# Saccharomyces cerevisiae proteome in nocodazole mitotic arrest compared with early S-phase

Yeast cells arrested in G1 with alpha factor were released either into fresh medium for 30 minutes (early S-phase) or into nocodazole for 90 minutes. Nocodazole depolymerizes microtubules and activates the spindle assembly checkpoint, holding cells in mitosis before anaphase. Whole-cell protein levels of the two states were compared.

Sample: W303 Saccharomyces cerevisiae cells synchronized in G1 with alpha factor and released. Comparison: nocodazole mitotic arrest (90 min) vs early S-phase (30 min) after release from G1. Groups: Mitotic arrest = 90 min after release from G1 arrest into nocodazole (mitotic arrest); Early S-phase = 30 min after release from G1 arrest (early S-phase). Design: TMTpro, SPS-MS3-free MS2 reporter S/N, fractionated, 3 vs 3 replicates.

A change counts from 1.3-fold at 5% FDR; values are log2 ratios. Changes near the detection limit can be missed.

Of 3200 proteins tested, 46 were higher and 42 lower in “Mitotic arrest” than in “Early S-phase”.

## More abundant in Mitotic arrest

| symbol | log2 ratio |
| --- | --- |
| YLL056C | +2.5 |
| SML1 | +2.1 |
| SWI5 | +2.1 |
| SPO12 | +1.6 |
| MIX17 | +1.5 |
| SNG1 | +1.5 |
| YGR035C | +1.1 |
| VIK1 | +1.1 |
| FIN1 | +0.8 |
| PLB1 | +0.8 |
| PDS1 | +0.7 |
| YHP1 | +0.7 |
| NDD1 | +0.6 |
| YGP1 | +0.6 |
| SNQ2 | +0.6 |
| GAS1 | +0.6 |
| HFA1 | +0.6 |
| SRX1 | +0.6 |
| CHA1 | +0.6 |
| NRM1 | +0.6 |
| PAI3 | +0.6 |
| CUP9 | +0.6 |
| DAP1 | +0.5 |
| FMP27 | +0.5 |
| CDS1 | +0.5 |
| UTR2 | +0.5 |
| IGD1 | +0.5 |
| CIS3 | +0.5 |
| MBP1 | +0.5 |
| YPS6 | +0.5 |
| ECM33 | +0.5 |
| GAS5 | +0.5 |
| ACE2 | +0.5 |
| RPS29A | +0.4 |
| YPL150W | +0.4 |
| UGA1 | +0.4 |
| FIR1 | +0.4 |
| YMR090W | +0.4 |
| EXG2 | +0.4 |
| COA4 | +0.4 |
| DUR1,2 | +0.4 |
| APE1 | +0.4 |
| UTP25 | +0.4 |
| GAS3 | +0.4 |
| YAP1801 | +0.4 |
| SSS1 | +0.4 |

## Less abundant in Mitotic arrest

| gene | log2 ratio |
| --- | --- |
| PHD1 | -1.2 |
| SCH9 | -1.1 |
| CWC22 | -0.9 |
| BLM10 | -0.9 |
| POP6 | -0.8 |
| YOX1 | -0.8 |
| YBR071W | -0.8 |
| PRM3 | -0.7 |
| VMA11 | -0.7 |
| CCL1 | -0.7 |
| GIC2 | -0.6 |
| PCH2 | -0.6 |
| MSA2 | -0.6 |
| INP52 | -0.6 |
| MLP1 | -0.6 |
| PEX25 | -0.5 |
| NTO1 | -0.5 |
| AFR1 | -0.5 |
| POS5 | -0.5 |
| FAR7 | -0.5 |
| RPL14A | -0.5 |
| PDX3 | -0.5 |
| VHS1 | -0.5 |
| PHB1 | -0.5 |
| RKI1 | -0.5 |
| EFM3 | -0.5 |
| SOD2 | -0.5 |
| MRP17 | -0.5 |
| YPS3 | -0.5 |
| HCM1 | -0.5 |
| TEL2 | -0.5 |
| YML079W | -0.5 |
| AIM23 | -0.5 |
| MRPS28 | -0.4 |
| SMY1 | -0.4 |
| SNT1 | -0.4 |
| VMA7 | -0.4 |
| RPL9B | -0.4 |
| MDM20 | -0.4 |
| MNS1 | -0.4 |
| PRM4 | -0.4 |
| MEU1 | -0.4 |

Several proteins encoded by G2/M-transcribed genes, such as SWI5, SPO12 and FIN1, are higher in the mitotic arrest, as is securin (PDS1), which the spindle checkpoint protects from degradation. Products of G1/S-transcribed genes such as YOX1 and YBR071W are lower, as is GIC2, which acts at bud emergence. Part of the difference may reflect the drug itself and the extra hour in culture, not only cell-cycle stage.